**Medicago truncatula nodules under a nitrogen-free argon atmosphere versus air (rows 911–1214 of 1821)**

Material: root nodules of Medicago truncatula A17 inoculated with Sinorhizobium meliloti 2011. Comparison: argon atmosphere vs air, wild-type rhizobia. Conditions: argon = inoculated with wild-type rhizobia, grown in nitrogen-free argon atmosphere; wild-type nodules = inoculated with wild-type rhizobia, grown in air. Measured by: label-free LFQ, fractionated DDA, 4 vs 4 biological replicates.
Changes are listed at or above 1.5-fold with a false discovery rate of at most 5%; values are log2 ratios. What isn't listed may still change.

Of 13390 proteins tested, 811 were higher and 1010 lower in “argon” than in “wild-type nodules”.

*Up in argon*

| id | description | organism | log2 fold change | replicates agreeing |
| --- | --- | --- | --- | --- |
| G7JQ35 | Pti1-like kinase | Medicago truncatula | +0.9 | 4/4 |
| 25482767 | Caffeic acid O-methyltransferase | Medicago truncatula | +0.9 | 4/4 |
| 11438247 | FAD/NAD(P)-binding oxidoreductase family protein | Medicago truncatula | +0.9 | 4/4 |
| G7J6W0 | Dipeptidyl peptidase IV-like protein | Medicago truncatula | +0.9 | 4/4 |
| 25490409 | GDSL-like lipase/acylhydrolase | Medicago truncatula | +0.9 | 4/4 |
| 11442613 | Pectinesterase/pectinesterase inhibitor | Medicago truncatula | +0.9 | 4/4 |
| A0A072VQH4 | MFS transporter | Medicago truncatula | +0.9 | 4/4 |
| G7KHM7 | Putative universal stress protein A | Medicago truncatula | +0.9 | 4/4 |
| G7JS72 | Stress responsive A/B barrel domain protein | Medicago truncatula | +0.9 | 4/4 |
| 25492382 | Carboxypeptidase | Medicago truncatula | +0.9 | 4/4 |
| A0A072U742 | Senescence-associated protein | Medicago truncatula | +0.9 | 4/4 |
| 11432918 | ADP/ATP carrier protein | Medicago truncatula | +0.9 | 4/4 |
| 11407630 | Isopenicillin N epimerase-like protein | Medicago truncatula | +0.9 | 4/4 |
| fabZ | putative 3R-hydroxymyristoyl-acyl carrier protein dehydratase | Sinorhizobium meliloti | +0.9 | 4/4 |
| MTR_2g450310 | Flavin-containing monooxygenase | Medicago truncatula | +0.9 | 4/4 |
| G7IV17 | Cellulose synthase E1-like protein | Medicago truncatula | +0.9 | 4/4 |
| 11433819 | Sulfotransferase | Medicago truncatula | +0.9 | 4/4 |
| 25493699 | High-affinity nitrate transporter | Medicago truncatula | +0.8 | 4/4 |
| 25502754 | LRR receptor-like kinase | Medicago truncatula | +0.8 | 4/4 |
| G7IZP1 | Long-chain acyl-CoA synthetase | Medicago truncatula | +0.8 | 4/4 |
| 11414335 | LRR receptor-like kinase | Medicago truncatula | +0.8 | 4/4 |
| 11426650 | Putative ribose-phosphate diphosphokinase | Medicago truncatula | +0.8 | 4/4 |
| 25496108 | Myb/SANT-like DNA-binding domain protein | Medicago truncatula | +0.8 | 4/4 |
| G7J0A6 | Phospholipid-transporting ATPase | Medicago truncatula | +0.8 | 4/4 |
| 11419922 | Germin-like protein | Medicago truncatula | +0.8 | 4/4 |
| 25491850 | Pectinesterase | Medicago truncatula | +0.8 | 4/4 |
| A0A072VRA5 | Carbon-nitrogen family hydrolase | Medicago truncatula | +0.8 | 4/4 |
| 25497575 | Feronia receptor-like kinase | Medicago truncatula | +0.8 | 4/4 |
| 25480578 | Glycosyltransferase | Medicago truncatula | +0.8 | 4/4 |
| 11435279 | Phospholipase D | Medicago truncatula | +0.8 | 4/4 |
| 25486985 | DUF946 family protein | Medicago truncatula | +0.8 | 4/4 |
| 11446204 | Glutathione S-transferase-like protein | Medicago truncatula | +0.8 | 4/4 |
| 25487524 | Stress responsive A/B barrel domain protein | Medicago truncatula | +0.8 | 4/4 |
| MtN5 | Lipid transfer protein | Medicago truncatula | +0.8 | 4/4 |
| 25482148 | Putative major facilitator, sugar transporter, major facilitator superfamily | Medicago truncatula | +0.8 | 4/4 |
| 11424057 | Syntaxin of plants 122 protein | Medicago truncatula | +0.8 | 4/4 |
| G7JBF8 | Cytokinin receptor histidine kinase | Medicago truncatula | +0.8 | 3/3 |
| 11445960 | Lecithin:cholesterol acyltransferase | Medicago truncatula | +0.8 | 4/4 |
| G7I6S8 | L-allo-threonine aldolase-like protein | Medicago truncatula | +0.8 | 4/4 |
| 11432382 | Nitrate transporter 1 | Medicago truncatula | +0.8 | 4/4 |
| 11408667 | Putative alcohol dehydrogenase | Medicago truncatula | +0.8 | 4/4 |
| 11425128 | Uncharacterized protein | Medicago truncatula | +0.8 | 4/4 |
| 11430018 | Alpha-L-arabinofuranosidase/beta-D-xylosidase | Medicago truncatula | +0.8 | 4/4 |
| 25495545 | Glycoside hydrolase family 81 protein | Medicago truncatula | +0.8 | 4/4 |
| 11425326 | Cytochrome P450 family 82 protein | Medicago truncatula | +0.8 | 4/4 |
| 11435356 | Dihydroflavonol 4-reductase-like protein | Medicago truncatula | +0.8 | 4/4 |
| A2Q3J8 | CTP synthase | Medicago truncatula | +0.8 | 4/4 |
| G7JCR5 | 3,4-dihydroxy-2-butanone 4-phosphate synthase | Medicago truncatula | +0.8 | 4/4 |
| A0A072U583 | D-lactate dehydrogenase (Cytochrome) | Medicago truncatula | +0.8 | 4/4 |
| 11405458 | Serine hydroxymethyltransferase | Medicago truncatula | +0.8 | 4/4 |
| 11410090 | Putative soyasapogenol B glucuronide galactosyltransferase | Medicago truncatula | +0.8 | 4/4 |
| 25501670 | GDSL-like lipase/acylhydrolase | Medicago truncatula | +0.8 | 4/4 |
| G7JEN5 | Plastid transketolase | Medicago truncatula | +0.8 | 4/4 |
| ID:35968104 | putative signal peptide protein | Sinorhizobium meliloti | +0.8 | 4/4 |
| 11437869 | Pectinesterase | Medicago truncatula | +0.8 | 4/4 |
| 25486699 | Transmembrane protein, putative | Medicago truncatula | +0.8 | 4/4 |
| CYP73A3 | Coumarate 4-hydroxylase | Medicago truncatula | +0.8 | 4/4 |
| G7KIV2 | Senescence-associated protein | Medicago truncatula | +0.8 | 4/4 |
| 25487128 | Cytochrome P450 family 72 protein | Medicago truncatula | +0.8 | 4/4 |
| 11410729 | O-acetylserine (Thiol) lyase | Medicago truncatula | +0.8 | 4/4 |
| 11420244 | Putative non-specific serine/threonine protein kinase | Medicago truncatula | +0.8 | 4/4 |
| 11414166 | Phenylalanine ammonia-lyase | Medicago truncatula | +0.8 | 4/4 |
| G7KW49 | Esterase/lipase/thioesterase family protein | Medicago truncatula | +0.8 | 4/4 |
| 11443285 | Kunitz type trypsin inhibitor / Alpha-fucosidase | Medicago truncatula | +0.8 | 4/4 |
| 11424086 | Putative amino acid transporter, transmembrane domain-containing protein | Medicago truncatula | +0.8 | 4/4 |
| 11415103 | Gibberellin receptor GID1, putative | Medicago truncatula | +0.8 | 4/4 |
| 11441543 | Adipocyte plasma membrane-associated-like protein | Medicago truncatula | +0.8 | 4/4 |
| MTR_4g124050 | Putative xenobiotic-transporting ATPase | Medicago truncatula | +0.8 | 4/4 |
| MTR_8g040490 | Sulfotransferase | Medicago truncatula | +0.8 | 4/4 |
| MTR_7g113880 | Glutathione synthetase | Medicago truncatula | +0.8 | 4/4 |
| G7J234 | LRR and NB-ARC domain disease resistance protein | Medicago truncatula | +0.8 | 4/4 |
| G7LIP4 | Acyl-activating enzyme 17, peroxisomal protein, putative | Medicago truncatula | +0.8 | 4/4 |
| G7KPN3 | Glutamate dehydrogenase | Medicago truncatula | +0.8 | 4/4 |
| 11418083 | Putative rab5-interacting protein family | Medicago truncatula | +0.8 | 4/4 |
| MTR_0288s0020 | Glycosyltransferase | Medicago truncatula | +0.8 | 4/4 |
| G7KTQ8 | Glycogen synthase kinase | Medicago truncatula | +0.8 | 3/3 |
| 25497377 | Bark storage-like protein | Medicago truncatula | +0.8 | 4/4 |
| G7JTE4 | Aldo/keto reductase family oxidoreductase | Medicago truncatula | +0.8 | 4/4 |
| I3SD26 | Albumin-2 protein | Medicago truncatula | +0.8 | 4/4 |
| G7KHZ7 | Gamma-glutamyltranspeptidase | Medicago truncatula | +0.8 | 4/4 |
| 11434572 | Putative major facilitator, sugar transporter, major facilitator superfamily | Medicago truncatula | +0.8 | 4/4 |
| 25494706 | LAG1 longevity assurance-like protein | Medicago truncatula | +0.8 | 4/4 |
| A0A072UDF8 | Bark storage-like protein | Medicago truncatula | +0.8 | 4/4 |
| 11408471 | Glycosyltransferase | Medicago truncatula | +0.8 | 4/4 |
| A0A072V416 | Phosphoglycerate mutase family protein | Medicago truncatula | +0.8 | 4/4 |
| htn1 | Putative major facilitator, sugar transporter, major facilitator superfamily | Medicago truncatula | +0.8 | 4/4 |
| MtPT6 | High affinity inorganic phosphate transporter | Medicago truncatula | +0.8 | 4/4 |
| 11442371 | LRR receptor-like kinase family protein | Medicago truncatula | +0.8 | 4/4 |
| PR10-1 | Class-10 pathogenesis-related protein 1 | Medicago truncatula | +0.8 | 4/4 |
| 11415540 | Protein DETOXIFICATION | Medicago truncatula | +0.8 | 4/4 |
| G7KV60 | Wall associated kinase-like protein | Medicago truncatula | +0.8 | 4/4 |
| MTR_4g094208 | Protein phosphatase 2C-like protein | Medicago truncatula | +0.8 | 4/4 |
| 25481654 | Quinone oxidoreductase-like protein | Medicago truncatula | +0.8 | 4/4 |
| 11422557 | Polygalacturonase/glycoside hydrolase family protein | Medicago truncatula | +0.8 | 4/4 |
| G7KKL6 | NBS-LRR resistance protein | Medicago truncatula | +0.8 | 4/4 |
| 11426725 | Thermospermine synthase ACAULIS protein | Medicago truncatula | +0.8 | 4/4 |
| 11418160 | Putative WEB family protein | Medicago truncatula | +0.8 | 4/4 |
| G7KRJ6 | Carboxypeptidase | Medicago truncatula | +0.8 | 4/4 |
| 25487002 | Lectin kinase family protein | Medicago truncatula | +0.8 | 4/4 |
| 11426801 | Serine/threonine-protein phosphatase | Medicago truncatula | +0.8 | 4/4 |
| MTR_2g060820 | Amino-terminal asparagine amidohydrolase | Medicago truncatula | +0.8 | 4/4 |
| G7LIK7 | Isochorismatase hydrolase family protein | Medicago truncatula | +0.8 | 4/4 |
| 25495527 | Putative hydro-lyase | Medicago truncatula | +0.8 | 4/4 |
| MTR_1g015770 | S-adenosyl-L-methionine-dependent methyltransferase | Medicago truncatula | +0.8 | 4/4 |
| 11406150 | General regulatory factor 2 | Medicago truncatula | +0.8 | 4/4 |
| 11407046 | Thioredoxin reductase | Medicago truncatula | +0.8 | 4/4 |
| 25494013 | Endo-1,3-1,4-beta-D-glucanase-like protein | Medicago truncatula | +0.8 | 4/4 |
| A2Q3K9 | Guanylate kinase-like protein | Medicago truncatula | +0.8 | 4/4 |
| G7L5N4 | Cysteine synthase | Medicago truncatula | +0.8 | 4/4 |
| 25494677 | Flavonol synthase/flavanone 3-hydroxylase | Medicago truncatula | +0.8 | 4/4 |
| Q2HVM0 | Beta-D-glucoside glucohydrolase | Medicago truncatula | +0.8 | 4/4 |
| ID:35936607 | Putative glutaryl-CoA dehydrogenase | Sinorhizobium meliloti | +0.8 | 4/4 |
| G7LEB3 | Carboxypeptidase | Medicago truncatula | +0.8 | 4/4 |
| 25486206 | Putative transcription factor WRKY family | Medicago truncatula | +0.8 | 4/4 |
| 11422394 | Plant invertase/pectin methylesterase inhibitor | Medicago truncatula | +0.8 | 4/4 |
| 11414639 | Dihydroorotate dehydrogenase family protein | Medicago truncatula | +0.8 | 4/4 |
| B7FMC3 | Uncharacterized protein | Medicago truncatula | +0.8 | 4/4 |
| A0A072UNG4 | Calcium-binding EF-hand protein | Medicago truncatula | +0.8 | 4/4 |
| MTR_3g011820 | Multidrug resistance protein ABC transporter family protein | Medicago truncatula | +0.8 | 4/4 |
| 25502506 | Plastocyanin-like domain protein | Medicago truncatula | +0.8 | 4/4 |
| G7IYY1 | Receptor-like serine/threonine-protein kinase | Medicago truncatula | +0.8 | 4/4 |
| MTR_0451s0010 | Cytochrome P450 family 71 protein | Medicago truncatula | +0.8 | 4/4 |
| MTR_1g030820 | Polyketide cyclase/dehydrase and lipid transporter | Medicago truncatula | +0.8 | 4/4 |
| A0A072TIY1 | Flavonol synthase/flavanone 3-hydroxylase | Medicago truncatula | +0.8 | 4/4 |
| G7K7R3 | Tyrosine kinase family protein | Medicago truncatula | +0.8 | 4/4 |
| G7IQY3 | Putative non-specific serine/threonine protein kinase | Medicago truncatula | +0.8 | 4/4 |
| 11415384 | 2OG-Fe(II) oxygenase family oxidoreductase | Medicago truncatula | +0.8 | 4/4 |
| MTR_4g031150 | Ethylene receptor | Medicago truncatula | +0.8 | 4/4 |
| 25501012 | AT-hook motif nuclear-localized protein | Medicago truncatula | +0.8 | 4/4 |
| 11443589 | Papain family cysteine protease | Medicago truncatula | +0.8 | 4/4 |
| MTR_3g062940 | Bis(5-adenosyl)-triphosphatase | Medicago truncatula | +0.8 | 4/4 |
| 11414418 | Ferredoxin--NADP reductase, chloroplastic | Medicago truncatula | +0.8 | 4/4 |
| 11437807 | 1-O-acylglucose:anthocyanin acyltransferase | Medicago truncatula | +0.8 | 4/4 |
| MTR_1g030265 | GDSL-like lipase/acylhydrolase | Medicago truncatula | +0.7 | 4/4 |
| A0A072UN92 | Nodulin-like/MFS transporter | Medicago truncatula | +0.7 | 4/4 |
| 11439651 | Glucose-6-phosphate 1-epimerase | Medicago truncatula | +0.7 | 4/4 |
| G7K3F2 | LRR receptor-like kinase | Medicago truncatula | +0.7 | 4/4 |
| G7K4Y9 | Aldo/keto reductase family oxidoreductase | Medicago truncatula | +0.7 | 4/4 |
| G7J3V6 | Mediator of RNA polymerase II transcription subunit 30, putative | Medicago truncatula | +0.7 | 4/4 |
| 11416327 | Caffeic acid O-methyltransferase | Medicago truncatula | +0.7 | 4/4 |
| 11432320 | HXXXD-type acyl-transferase family protein | Medicago truncatula | +0.7 | 4/4 |
| 11411402 | Pyruvate dehydrogenase E1 component subunit beta | Medicago truncatula | +0.7 | 4/4 |
| 11437019 | UDP-glucosyltransferase family protein | Medicago truncatula | +0.7 | 4/4 |
| MTR_3g062590 | LRR receptor-like kinase | Medicago truncatula | +0.7 | 4/4 |
| 11408587 | Patatin | Medicago truncatula | +0.7 | 4/4 |
| 11432519 | LURP-one-like protein | Medicago truncatula | +0.7 | 4/4 |
| A0A072V056 | Enhanced disease susceptibility protein | Medicago truncatula | +0.7 | 4/4 |
| 11426025 | Glucose-6-phosphate isomerase | Medicago truncatula | +0.7 | 4/4 |
| 25493795 | Hipl2 protein | Medicago truncatula | +0.7 | 4/4 |
| 11432729 | Aldo/keto reductase family oxidoreductase | Medicago truncatula | +0.7 | 4/4 |
| 11436814 | Glycosyltransferase | Medicago truncatula | +0.7 | 4/4 |
| MTR_1g112780 | FAD/NAD(P)-binding oxidoreductase family protein | Medicago truncatula | +0.7 | 4/4 |

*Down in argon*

| gene or accession | name | matched species | log2 fold change | replicates agreeing |
| --- | --- | --- | --- | --- |
| ID:35968430 | Hypothetical protein | Sinorhizobium meliloti | -0.9 | 4/4 |
| 11406067 | Nodule-specific Glycine Rich Peptide | Medicago truncatula | -0.9 | 4/4 |
| gcd | putative glucose dehydrogenase (pyrroloquinoline-quinone) protein | Sinorhizobium meliloti | -0.9 | 4/4 |
| ID:35966217 | putative transmembrane protein | Sinorhizobium meliloti | -0.9 | 4/4 |
| ID:35968084 | hypothetical protein | Sinorhizobium meliloti | -0.9 | 4/4 |
| pheT | putative phenylalanyl-tRNA synthetase beta chain | Sinorhizobium meliloti | -0.9 | 4/4 |
| ID:35968613 | Hypothetical protein | Sinorhizobium meliloti | -0.9 | 4/4 |
| mnmG | putative tRNA uridine 5-carboxymethylaminomethyl modification enzyme | Sinorhizobium meliloti | -0.9 | 4/4 |
| engB | Putative GTP-binding protein | Sinorhizobium meliloti | -0.9 | 4/4 |
| ID:35973249 | hypothetical protein | Sinorhizobium meliloti | -0.9 | 4/4 |
| dcp | putative Peptidyl-dipeptidase Dcp | Sinorhizobium meliloti | -0.9 | 4/4 |
| ID:35936308 | Putative sugar isomerase | Sinorhizobium meliloti | -0.9 | 4/4 |
| ureG | putative urease accessory protein | Sinorhizobium meliloti | -0.9 | 4/4 |
| ID:35937620 | Putative NDP-hexose 3-C-methyltransferase | Sinorhizobium meliloti | -0.9 | 4/4 |
| G7L7B6 | Major intrinsic protein (MIP) family transporter | Medicago truncatula | -0.9 | 4/4 |
| G7L9K3 | Cytochrome P450 family protein | Medicago truncatula | -0.9 | 4/4 |
| dak | Putative dihydroxyacetone (glycerone) kinase | Sinorhizobium meliloti | -0.9 | 4/4 |
| emmC | Putative three-component response regulator,involved in exopolysaccharide production,motility and membrane stress response | Sinorhizobium meliloti | -0.9 | 4/4 |
| typA | Putative membrane GTPase | Sinorhizobium meliloti | -0.9 | 4/4 |
| ID:35965506 | Putative multidrug-efflux system transmembrane protein | Sinorhizobium meliloti | -0.9 | 4/4 |
| gabD1 | putative succinate-semialdehyde dehydrogenase | Sinorhizobium meliloti | -0.9 | 4/4 |
| 11435547 | Formin-like protein | Medicago truncatula | -0.9 | 3/3 |
| ID:35967187 | hypothetical protein | Sinorhizobium meliloti | -0.9 | 4/4 |
| ID:35965825 | hypothetical protein | Sinorhizobium meliloti | -0.9 | 4/4 |
| ftsE | putative cell division ATP-binding protein | Sinorhizobium meliloti | -0.9 | 4/4 |
| fixL | FixL oxygen-regulated histidine kinase | Sinorhizobium meliloti | -0.9 | 4/4 |
| MTR_3g115450 | Niemann-pick C1-like protein | Medicago truncatula | -0.9 | 4/4 |
| ID:35966629 | hypothetical protein | Sinorhizobium meliloti | -0.9 | 2/2 |
| ispA | putative geranyltranstransferase | Sinorhizobium meliloti | -0.9 | 4/4 |
| ID:35938374 | hypothetical protein | Sinorhizobium meliloti | -0.9 | 4/4 |
| ID:35965301 | Putative nucleotidyl transferase | Sinorhizobium meliloti | -0.9 | 4/4 |
| ate | Putative arginyl-tRNA--protein transferase | Sinorhizobium meliloti | -0.9 | 4/4 |
| rkpI | Capsular polysaccharide biosynthesis export transmembrane protein | Sinorhizobium meliloti | -0.9 | 4/4 |
| MTR_3g052100 | Nodule Cysteine-Rich (NCR) secreted peptide | Medicago truncatula | -0.9 | 4/4 |
| pyrE | putative orotate phosphoribosyltransferase | Sinorhizobium meliloti | -0.9 | 4/4 |
| greA | Transcription elongation factor | Sinorhizobium meliloti | -0.9 | 4/4 |
| ID:35973374 | Putative amino-acid transport system permease ABC transporter | Sinorhizobium meliloti | -0.9 | 4/4 |
| ID:35936395 | Putative glycosyltransferase | Sinorhizobium meliloti | -0.9 | 4/4 |
| ID:35936241 | Mandelate racemase/muconate lactonizing enzyme family protein | Sinorhizobium meliloti | -0.9 | 4/4 |
| 11409815 | Zinc-binding protein | Medicago truncatula | -0.9 | 3/3 |
| ID:35969181 | Putative carbon monoxide dehydrogenase medium subunit transmembrane protein | Sinorhizobium meliloti | -0.9 | 4/4 |
| ID:35936417 | ABC transporter,permease component | Sinorhizobium meliloti | -0.9 | 4/4 |
| ID:35937400 | hypothetical protein | Sinorhizobium meliloti | -0.9 | 4/4 |
| ID:35965344 | Putative ATP-binding ABC transporter | Sinorhizobium meliloti | -0.9 | 3/3 |
| ligT | Putative 2-5 RNA ligase | Sinorhizobium meliloti | -0.9 | 4/4 |
| ID:35934728 | putative sugar transferase protein | Sinorhizobium meliloti | -0.9 | 4/4 |
| cvpA | Putative colicin V production-like protein | Sinorhizobium meliloti | -0.9 | 4/4 |
| rplC | putative 50S ribosomal protein L3 | Sinorhizobium meliloti | -0.9 | 4/4 |
| ID:35968571 | Hypothetical protein | Sinorhizobium meliloti | -0.9 | 4/4 |
| tyrC | Putative cyclohexadienyl dehydrogenase and ADH prephenate dehydrogenase | Sinorhizobium meliloti | -0.9 | 4/4 |
| fixA | FixA electron transfer flavoprotein beta chain | Sinorhizobium meliloti | -0.9 | 4/4 |
| ID:35968427 | Hypothetical protein | Sinorhizobium meliloti | -0.9 | 4/4 |
| ID:35966894 | Phospholipase D family protein | Sinorhizobium meliloti | -0.9 | 4/4 |
| serB | Putative phosphoserine phosphatase | Sinorhizobium meliloti | -0.9 | 4/4 |
| aapP | putative general L-amino acid transport ATP-binding ABC transporter | Sinorhizobium meliloti | -0.9 | 4/4 |
| ID:35967813 | putative transmembrane protein | Sinorhizobium meliloti | -0.9 | 4/4 |
| ID:35934451 | Pyrroline-5-carboxylate reductase | Sinorhizobium meliloti | -0.9 | 4/4 |
| ID:35965694 | putative NADH-ubiquinone oxidoreductase | Sinorhizobium meliloti | -0.9 | 4/4 |
| cysI | Putative sulfite reductase | Sinorhizobium meliloti | -0.9 | 4/4 |
| ID:35966800 | hypothetical protein | Sinorhizobium meliloti | -0.9 | 4/4 |
| ID:35966796 | Glutathione S-transferase family protein | Sinorhizobium meliloti | -0.9 | 4/4 |
| ID:35967168 | hypothetical protein | Sinorhizobium meliloti | -0.9 | 4/4 |
| rpmD | putative 50S ribosomal protein L30 | Sinorhizobium meliloti | -0.9 | 4/4 |
| ID:35967874 | Putative aminotransferase | Sinorhizobium meliloti | -0.9 | 4/4 |
| LB1 | Leghemoglobin 1 | Medicago truncatula | -0.9 | 4/4 |
| ID:35968942 | hypothetical protein,signal peptide | Sinorhizobium meliloti | -0.9 | 4/4 |
| 11440789 | Putative non-specific protein-tyrosine kinase RLK-Pelle-RLCK-XV family | Medicago truncatula | -0.9 | 4/4 |
| ID:35969030 | Putative transcription regulator | Sinorhizobium meliloti | -0.9 | 4/4 |
| pdhC | Dihydrolipoyllysine-residue acetyltransferase component of pyruvate dehydrogenase complex | Sinorhizobium meliloti | -0.9 | 4/4 |
| def1 | putative peptide deformylase | Sinorhizobium meliloti | -0.9 | 4/4 |
| pdxR | 4-phospho-D-erythronate dehydrogenase | Sinorhizobium meliloti | -0.9 | 4/4 |
| 11419299 | LRR receptor-like kinase | Medicago truncatula | -0.9 | 4/4 |
| ID:35936245 | Putative response regulator | Sinorhizobium meliloti | -0.9 | 3/3 |
| rpsP | putative 30S ribosomal protein S16 | Sinorhizobium meliloti | -0.9 | 4/4 |
| def2 | Putative polypeptide deformylase | Sinorhizobium meliloti | -0.9 | 4/4 |
| ID:35968189 | Putative alcohol dehydrogenase | Sinorhizobium meliloti | -0.9 | 4/4 |
| rplV | putative 50S ribosomal protein L22 | Sinorhizobium meliloti | -0.9 | 4/4 |
| ID:35919127 | hypothetical protein | Sinorhizobium meliloti | -0.9 | 4/4 |
| 25492562 | 2-oxoglutarate/malate translocator | Medicago truncatula | -0.9 | 4/4 |
| ID:35968502 | Multidrug resistance protein | Sinorhizobium meliloti | -0.9 | 4/4 |
| cobK | putative precorrin-6X reductase | Sinorhizobium meliloti | -0.9 | 4/4 |
| ID:35967744 | Hypothetical protein | Sinorhizobium meliloti | -0.9 | 4/4 |
| ID:35966422 | putative pirin-related protein | Sinorhizobium meliloti | -0.9 | 4/4 |
| tatA | Sec-independent protein translocase protein TatA | Sinorhizobium meliloti | -0.9 | 4/4 |
| MTR_7g055763 | Nodule Cysteine-Rich (NCR) secreted peptide | Medicago truncatula | -0.9 | 2/2 |
| ctpA | Putative carboxy-terminal processing protease precursor signal peptide protein | Sinorhizobium meliloti | -0.9 | 4/4 |
| ID:35966696 | Hypothetical protein | Sinorhizobium meliloti | -0.9 | 4/4 |
| phnN | Guanylate kinase,regulates hmgA | Sinorhizobium meliloti | -0.9 | 4/4 |
| ID:35968702 | Putative acetyltransferase | Sinorhizobium meliloti | -0.9 | 4/4 |
| rpsS | putative 30S ribosomal protein S19 | Sinorhizobium meliloti | -0.8 | 4/4 |
| ID:35966092 | hypothetical protein | Sinorhizobium meliloti | -0.8 | 4/4 |
| ID:35966607 | hypothetical protein | Sinorhizobium meliloti | -0.8 | 4/4 |
| gst4 | Putative glutathione S-transferase | Sinorhizobium meliloti | -0.8 | 4/4 |
| clpB | putative ATP-dependent protease (heat shock protein) | Sinorhizobium meliloti | -0.8 | 4/4 |
| purQ | putative phosphoribosylformyl glycinamidine synthase I | Sinorhizobium meliloti | -0.8 | 4/4 |
| LB6 | Leghemoglobin 6 | Medicago truncatula | -0.8 | 4/4 |
| ID:35968901 | putative transmembrane protein | Sinorhizobium meliloti | -0.8 | 4/4 |
| ID:35935491 | hypothetical protein | Sinorhizobium meliloti | -0.8 | 4/4 |
| ID:35968402 | putative transmembrane protein | Sinorhizobium meliloti | -0.8 | 4/4 |
| cobU | Probablenicotinate-nucleotide--dimethylbenzimidazolephosphoribosyltransferase | Sinorhizobium meliloti | -0.8 | 4/4 |
| lepA | putative GTP-binding protein membrane | Sinorhizobium meliloti | -0.8 | 4/4 |
| ID:35968781 | hypothetical protein | Sinorhizobium meliloti | -0.8 | 4/4 |
| ID:35973341 | Putative ATP-binding ABC transporter | Sinorhizobium meliloti | -0.8 | 4/4 |
| proB1 | putative glutamate 5-kinase | Sinorhizobium meliloti | -0.8 | 4/4 |
| 11405967 | Polyol/monosaccharide transporter 1 | Medicago truncatula | -0.8 | 4/4 |
| A0A072UPN1 | Triose phosphate/phosphate translocator | Medicago truncatula | -0.8 | 4/4 |
| ID:35922611 | ABC transporter ATP-binding protein | Sinorhizobium meliloti | -0.8 | 4/4 |
| 11424375 | Nodule-specific Glycine Rich Peptide | Medicago truncatula | -0.8 | 4/4 |
| nusB | Putative N utilization substance protein B | Sinorhizobium meliloti | -0.8 | 4/4 |
| metI | putative D-methionine transport system permease protein MetI | Sinorhizobium meliloti | -0.8 | 4/4 |
| ID:35938310 | Hypothetical protein | Sinorhizobium meliloti | -0.8 | 4/4 |
| birA | putative biotin--[acetyl-CoA-carboxylase] synthetase | Sinorhizobium meliloti | -0.8 | 4/4 |
| ID:35968534 | Hypothetical protein | Sinorhizobium meliloti | -0.8 | 4/4 |
| A0A072V5F5 | Putative Ulp1 peptidase | Medicago truncatula | -0.8 | 4/4 |
| ID:35966845 | Putative acetyltransferase | Sinorhizobium meliloti | -0.8 | 4/4 |
| ID:35934954 | Putative sensor histidine kinase | Sinorhizobium meliloti | -0.8 | 4/4 |
| ID:35965265 | Putative lytic murein transglycosylase A | Sinorhizobium meliloti | -0.8 | 4/4 |
| uvrB | putative excinuclease ABC subunit B | Sinorhizobium meliloti | -0.8 | 4/4 |
| pit2 | putative phosphate permease | Sinorhizobium meliloti | -0.8 | 4/4 |
| rluB | Putative ribosomal large subunit pseudouridine synthase B | Sinorhizobium meliloti | -0.8 | 4/4 |
| 11444997 | S-adenosylmethionine synthase | Medicago truncatula | -0.8 | 4/4 |
| macB | Putative macrolide export ATP-binding/permease protein | Sinorhizobium meliloti | -0.8 | 4/4 |
| ID:35965267 | Putative HTH-type transcriptional regulator | Sinorhizobium meliloti | -0.8 | 4/4 |
| ID:35935863 | ABC transporter,ATP-binding and permease components | Sinorhizobium meliloti | -0.8 | 4/4 |
| betC | Choline sulfatase | Sinorhizobium meliloti | -0.8 | 4/4 |
| ID:35966816 | putative signal peptide protein | Sinorhizobium meliloti | -0.8 | 4/4 |
| tal | Putative transaldolase | Sinorhizobium meliloti | -0.8 | 4/4 |
| dnaJ | putative chaperone protein | Sinorhizobium meliloti | -0.8 | 4/4 |
| ID:35965861 | putative transmembrane protein | Sinorhizobium meliloti | -0.8 | 4/4 |
| dppC1 | Oligopeptide ABC transporter,permease component | Sinorhizobium meliloti | -0.8 | 4/4 |
| ID:35916312 | Hypothetical protein | Sinorhizobium meliloti | -0.8 | 4/4 |
| ID:35965747 | Putative oxygen-independent coproporphyrinogen III oxidase | Sinorhizobium meliloti | -0.8 | 4/4 |
| prsD | ABC transporter,ATP-binding component,necessary for low-molecular-weight succinoglycan biosynthesis | Sinorhizobium meliloti | -0.8 | 4/4 |
| ID:35968641 | Putative glutamine synthetase | Sinorhizobium meliloti | -0.8 | 4/4 |
| secA | putative preprotein translocase SecA subunit | Sinorhizobium meliloti | -0.8 | 4/4 |
| 11410637 | Disease resistance protein RGA4 | Medicago truncatula | -0.8 | 4/4 |
| MTR_5g047260 | Four ACT domain ACT domain protein which protein | Medicago truncatula | -0.8 | 4/4 |
| ID:35967435 | Hypothetical protein | Sinorhizobium meliloti | -0.8 | 4/4 |
| ID:35936443 | hypothetical protein | Sinorhizobium meliloti | -0.8 | 4/4 |
| ID:35965306 | Putative phosphocarrier HPR transmembrane protein | Sinorhizobium meliloti | -0.8 | 3/3 |
| ID:35973390 | Transcription regulator LysR family | Sinorhizobium meliloti | -0.8 | 4/4 |
| ppiD | Putative peptidyl-prolyl cis-trans isomerase | Sinorhizobium meliloti | -0.8 | 4/4 |
| fdsA | putative NAD-dependent formate dehydrogenase alpha subunit | Sinorhizobium meliloti | -0.8 | 4/4 |
| ID:35935881 | Putative 3-methyl-2-oxobutanoate hydroxymethyltransferase | Sinorhizobium meliloti | -0.8 | 4/4 |
| ID:35934798 | Alcohol dehydrogenase | Sinorhizobium meliloti | -0.8 | 4/4 |
| infB | putative translation initiation factor IF-2 protein | Sinorhizobium meliloti | -0.8 | 4/4 |
| ID:35969266 | Putative outer membrane lipoprotein precursor | Sinorhizobium meliloti | -0.8 | 4/4 |
| ID:35968192 | Putative amino-acid permease | Sinorhizobium meliloti | -0.8 | 4/4 |
| ID:35966618 | hypothetical protein | Sinorhizobium meliloti | -0.8 | 4/4 |
| G7JGQ1 | DNA-3-methyladenine glycosylase I | Medicago truncatula | -0.8 | 4/4 |
| ID:35937606 | hypothetical protein | Sinorhizobium meliloti | -0.8 | 3/3 |
| rpoE9 | RNA polymerase sigma factor,ECF subfamily protein | Sinorhizobium meliloti | -0.8 | 4/4 |